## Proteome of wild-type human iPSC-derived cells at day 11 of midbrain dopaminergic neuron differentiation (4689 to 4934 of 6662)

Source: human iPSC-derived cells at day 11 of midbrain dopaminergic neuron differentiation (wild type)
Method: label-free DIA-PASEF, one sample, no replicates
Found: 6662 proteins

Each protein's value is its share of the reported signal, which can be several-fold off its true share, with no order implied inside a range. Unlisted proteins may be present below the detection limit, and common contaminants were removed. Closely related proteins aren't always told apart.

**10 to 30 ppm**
ABCB6 – ATP-binding cassette sub-family B member 6
ABCB7 – Iron-sulfur clusters transporter ABCB7, mitochondrial
ABHD11 – sn-1-specific diacylglycerol lipase ABHD11
ABHD14B – Putative protein-lysine deacylase ABHD14B
ABHD6 – Monoacylglycerol lipase ABHD6
ADSS1 – Adenylosuccinate synthetase isozyme 1
AFTPH – Aftiphilin
AKAP10 – A-kinase anchor protein 10, mitochondrial
ALG5 – Dolichyl-phosphate beta-glucosyltransferase
ALG8 – Dolichyl pyrophosphate Glc1Man9GlcNAc2 alpha-1,3-glucosyltransferase
AMDHD2 – N-acetylglucosamine-6-phosphate deacetylase
AMPH – Amphiphysin
ARHGAP35 – Rho GTPase-activating protein 35
ARHGEF12 – Rho guanine nucleotide exchange factor 12
ARHGEF9 – Rho guanine nucleotide exchange factor 9
ARIH1 – E3 ubiquitin-protein ligase ARIH1
ARL2BP – ADP-ribosylation factor-like protein 2-binding protein
ARL4C – ADP-ribosylation factor-like protein 4C
ASTE1 – Single-strand DNA endonuclease ASTE1
ATAT1 – Alpha-tubulin N-acetyltransferase 1
ATG16L1 – Autophagy-related protein 16-1
BABAM1 – BRISC and BRCA1-A complex member 1
BACH1 – Transcription regulator protein BACH1
BAG1 – BAG family molecular chaperone regulator 1
BAG4 – BAG family molecular chaperone regulator 4
BHMT – Betaine--homocysteine S-methyltransferase 1
BOLA3 – BolA-like protein 3
BORCS5 – BLOC-1-related complex subunit 5
BRD2 – Bromodomain-containing protein 2
BRD8 – Bromodomain-containing protein 8
BTD – Biotinidase
C16orf87 – UPF0547 protein C16orf87
C5orf22 – UPF0489 protein C5orf22
CA3 – Carbonic anhydrase 3
CCDC85C – Coiled-coil domain-containing protein 85C
CCND1 – G1/S-specific cyclin-D1
CD63 – CD63 antigen
CDC20 – Cell division cycle protein 20 homolog
CDC37L1 – Hsp90 co-chaperone Cdc37-like 1
CHCHD6 – MICOS complex subunit MIC25
CIAO3 – Cytosolic iron-sulfur assembly component 3
CLCN5 – H(+)/Cl(-) exchange transporter 5
CLYBL – Citramalyl-CoA lyase, mitochondrial
CNOT6 – CCR4-NOT transcription complex subunit 6
COA1 – Cytochrome c oxidase assembly factor 1 homolog
COMT – Catechol O-methyltransferase
CRIPT – Cysteine-rich PDZ-binding protein
CRTC1 – CREB-regulated transcription coactivator 1
CTDP1 – RNA polymerase II subunit A C-terminal domain phosphatase
CUX1 – Homeobox protein cut-like 1
CYTH2 – Cytohesin-2
DBT – Lipoamide acyltransferase component of branched-chain alpha-keto acid dehydrogenase complex, mitochondrial
DDHD2 – Triacylglycerol hydrolase DDHD2
DGCR8 – Microprocessor complex subunit DGCR8
DIS3L – DIS3-like exonuclease 1
DKK1 – Dickkopf-related protein 1
DNA2 – DNA replication ATP-dependent helicase/nuclease DNA2
DNAJC1 – DnaJ homolog subfamily C member 1
DNM3 – Dynamin-3
DNTTIP1 – Deoxynucleotidyltransferase terminal-interacting protein 1
DSN1 – Kinetochore-associated protein DSN1 homolog
DYNC2I2 – Cytoplasmic dynein 2 intermediate chain 2
EEFSEC – Selenocysteine-specific elongation factor
EIF1AD – Probable RNA-binding protein EIF1AD
EIF4G3 – Eukaryotic translation initiation factor 4 gamma 3
ELP6 – Elongator complex protein 6
ERCC2 – General transcription and DNA repair factor IIH helicase subunit XPD
ERCC4 – DNA repair endonuclease XPF
EXT2 – Exostosin-2
EXTL3 – Exostosin-like 3
F13A1 – Coagulation factor XIII A chain
FAM118B – Protein FAM118B
FAM234A – Protein FAM234A
FARS2 – Phenylalanine--tRNA ligase, mitochondrial
FASTKD2 – FAST kinase domain-containing protein 2, mitochondrial
FBLN2 – Fibulin-2
FGD4 – FYVE, RhoGEF and PH domain-containing protein 4
FHIP2A – FHF complex subunit HOOK interacting protein 2A
FIZ1 – Flt3-interacting zinc finger protein 1
FKBP15 – FK506-binding protein 15
FRAS1 – Extracellular matrix organizing protein FRAS1
FRYL – Protein furry homolog-like
GAB1 – GRB2-associated-binding protein 1
GIGYF1 – GRB10-interacting GYF protein 1
GNAO1 – Guanine nucleotide-binding protein G(o) subunit alpha
GNB1L – Guanine nucleotide-binding protein subunit beta-like protein 1
GSTCD – Glutathione S-transferase C-terminal domain-containing protein
GTF2H4 – General transcription factor IIH subunit 4
HAUS3 – HAUS augmin-like complex subunit 3
HEATR6 – HEAT repeat-containing protein 6
HEPH – Hephaestin
HMG20B – SWI/SNF-related matrix-associated actin-dependent regulator of chromatin subfamily E member 1-related
HPS3 – BLOC-2 complex member HPS3
HS1BP3 – HCLS1-binding protein 3
HSPA12A – Heat shock 70 kDa protein 12A
HTRA1 – Serine protease HTRA1
IFRD1 – Interferon-related developmental regulator 1
IFT81 – Intraflagellar transport protein 81 homolog
IFT88 – Intraflagellar transport protein 88 homolog
INPP5B – Type II inositol 1,4,5-trisphosphate 5-phosphatase
INTS9 – Integrator complex subunit 9
IP6K1 – Inositol hexakisphosphate kinase 1
ISCA1 – Iron-sulfur cluster assembly 1 homolog, mitochondrial
KANK2 – KN motif and ankyrin repeat domain-containing protein 2
KATNA1 – Katanin p60 ATPase-containing subunit A1
KBTBD11 – Kelch repeat and BTB domain-containing protein 11
KDM2B – Lysine-specific demethylase 2B
KDM4B – Lysine-specific demethylase 4B
KIN – DNA/RNA-binding protein KIN17
KLHL4 – Kelch-like protein 4
KPNA1 – Importin subunit alpha-5
KPTN – KICSTOR complex protein kaptin
L3MBTL2 – Lethal(3)malignant brain tumor-like protein 2
L3MBTL3 – Lethal(3)malignant brain tumor-like protein 3
LOXL1 – Lysyl oxidase homolog 1
LOXL3 – Lysyl oxidase homolog 3
LRRC8A – Volume-regulated anion channel subunit LRRC8A
LRSAM1 – E3 ubiquitin-protein ligase LRSAM1
MAP3K7 – Mitogen-activated protein kinase kinase kinase 7
MAP7D3 – MAP7 domain-containing protein 3
MAPK7 – Mitogen-activated protein kinase 7
MAPKAPK5 – MAP kinase-activated protein kinase 5
MCCC1 – Methylcrotonoyl-CoA carboxylase subunit alpha, mitochondrial
ME1 – NADP-dependent malic enzyme
MED10 – Mediator of RNA polymerase II transcription subunit 10
MED16 – Mediator of RNA polymerase II transcription subunit 16
MED24 – Mediator of RNA polymerase II transcription subunit 24
MED4 – Mediator of RNA polymerase II transcription subunit 4
METTL17 – Ribosome assembly protein METTL17, mitochondrial
MGA – MAX gene-associated protein
MINDY3 – Ubiquitin carboxyl-terminal hydrolase MINDY-3
MME – Neprilysin
MOB2 – MOB kinase activator 2
MON2 – Protein MON2 homolog
MRI1 – Methylthioribose-1-phosphate isomerase
MRPL24 – Large ribosomal subunit protein uL24m
MRPS11 – Small ribosomal subunit protein uS11m
MSL3 – MSL complex subunit 3
MTM1 – Myotubularin
MTMR14 – Phosphatidylinositol-3,5-bisphosphate 3-phosphatase MTMR14
MYO1E – Unconventional myosin-Ie
MYO5C – Unconventional myosin-Vc
MYSM1 – Deubiquitinase MYSM1
NAV1 – Neuron navigator 1
NDUFA11 – NADH dehydrogenase [ubiquinone] 1 alpha subcomplex subunit 11
NDUFAF2 – NADH dehydrogenase [ubiquinone] 1 alpha subcomplex assembly factor 2
NDUFB11 – NADH dehydrogenase [ubiquinone] 1 beta subcomplex subunit 11, mitochondrial
NFATC4 – Nuclear factor of activated T-cells, cytoplasmic 4
NIBAN1 – Protein Niban 1
NKTR – NK-tumor recognition protein
NR2F6 – Nuclear receptor subfamily 2 group F member 6
NRP2 – Neuropilin-2
OCLN – Occludin
P2RX4 – P2X purinoceptor 4
PAM – Peptidyl-glycine alpha-amidating monooxygenase
PEA15 – Astrocytic phosphoprotein PEA-15
PECR – Peroxisomal trans-2-enoyl-CoA reductase
PGAP1 – GPI inositol-deacylase
PHACTR4 – Phosphatase and actin regulator 4
PIKFYVE – 1-phosphatidylinositol 3-phosphate 5-kinase
PIP5K1A – Phosphatidylinositol 4-phosphate 5-kinase type-1 alpha
POLR1F – DNA-directed RNA polymerase I subunit RPA43
POP5 – Ribonuclease P/MRP protein subunit POP5
POTEJ – POTE ankyrin domain family member J
PPP3R1 – Calcineurin subunit B type 1
PRUNE1 – Exopolyphosphatase PRUNE1
PTRHD1 – Putative peptidyl-tRNA hydrolase PTRHD1
RAB12 – Ras-related protein Rab-12
RAB24 – Ras-related protein Rab-24
RAB39A – Ras-related protein Rab-39A
RAPGEF6 – Rap guanine nucleotide exchange factor 6
RBM15B – Putative RNA-binding protein 15B
RBM18 – Probable RNA-binding protein 18
RBM24/RBM38 – RNA-binding protein 24
RBM6 – RNA-binding protein 6
RCCD1 – RCC1 domain-containing protein 1
RETREG3 – Reticulophagy regulator 3
RICTOR – Rapamycin-insensitive companion of mTOR
RIOK1 – Serine/threonine-protein kinase RIO1
RIPK2 – Receptor-interacting serine/threonine-protein kinase 2
RLIG1 – RNA ligase 1
RMND1 – Required for meiotic nuclear division protein 1 homolog
ROR2 – Tyrosine-protein kinase transmembrane receptor ROR2
RPF1 – Ribosome production factor 1
RRAS – Ras-related protein R-Ras
SCAMP5 – Secretory carrier-associated membrane protein 5
SCAP – Sterol regulatory element-binding protein cleavage-activating protein
SEMA4C – Semaphorin-4C
SESTD1 – SEC14 domain and spectrin repeat-containing protein 1
SIRT3 – NAD-dependent protein deacetylase sirtuin-3, mitochondrial
SLC27A2 – Long-chain fatty acid transport protein 2
SLC29A1 – Equilibrative nucleoside transporter 1
SLC30A5 – Proton-coupled zinc antiporter SLC30A5
SLMAP – Sarcolemmal membrane-associated protein
SMCO3 – Single-pass membrane and coiled-coil domain-containing protein 3
SMG9 – Nonsense-mediated mRNA decay factor SMG9
SNCA – Alpha-synuclein
SNX18 – Sorting nexin-18
SP1 – Transcription factor Sp1
SPINT1 – Kunitz-type protease inhibitor 1
SPTLC2 – Serine palmitoyltransferase 2
SSNA1 – Microtubule nucleation factor SSNA1
ST3GAL2 – CMP-N-acetylneuraminate-beta-galactosamide-alpha-2,3-sialyltransferase 2
STK33 – Serine/threonine-protein kinase 33
TACC2 – Transforming acidic coiled-coil-containing protein 2
TACC3 – Transforming acidic coiled-coil-containing protein 3
TDRD3 – Tudor domain-containing protein 3
TGFBRAP1 – Transforming growth factor-beta receptor-associated protein 1
TIMM22 – Mitochondrial import inner membrane translocase subunit Tim22
TIMM8A – Mitochondrial import inner membrane translocase subunit Tim8 A
TMEM70 – Transmembrane protein 70, mitochondrial
TMF1 – TATA element modulatory factor
TNIP1 – TNFAIP3-interacting protein 1
TOM1L1 – TOM1-like protein 1
TOP3A – DNA topoisomerase 3-alpha
TPK1 – Thiamine pyrophosphokinase 1
TPRKB – EKC/KEOPS complex subunit TPRKB
TSEN15 – tRNA-splicing endonuclease subunit Sen15
TTC19 – Tetratricopeptide repeat protein 19, mitochondrial
TTF1 – Transcription termination factor 1
TTF2 – Transcription termination factor 2
UGGT2 – UDP-glucose:glycoprotein glucosyltransferase 2
USP16 – Ubiquitin carboxyl-terminal hydrolase 16
USP25 – Ubiquitin carboxyl-terminal hydrolase 25
USP3 – Ubiquitin carboxyl-terminal hydrolase 3
VAMP5 – Vesicle-associated membrane protein 5
WASF3 – Actin-binding protein WASF3
WBP2 – WW domain-binding protein 2
WDR33 – pre-mRNA 3' end processing protein WDR33
WDR35 – WD repeat-containing protein 35
WDR59 – GATOR2 complex protein WDR59
WDR7 – WD repeat-containing protein 7
WDR89 – WD repeat-containing protein 89
XPNPEP3 – Xaa-Pro aminopeptidase 3
XRN1 – 5'-3' exoribonuclease 1
ZBED1 – E3 SUMO-protein ligase ZBED1
ZBTB16 – Zinc finger and BTB domain-containing protein 16
ZFP36L2 – mRNA decay activator protein ZFP36L2
ZMYM1 – Zinc finger MYM-type protein 1
ZNF121 – Zinc finger protein 121
ZNF217 – Zinc finger protein 217
ZNF254 – Zinc finger protein 254
ZNF358 – Zinc finger protein 358
ZNF691 – Zinc finger protein 691
ZNF830 – Zinc finger protein 830
ZSWIM9 – Uncharacterized protein ZSWIM9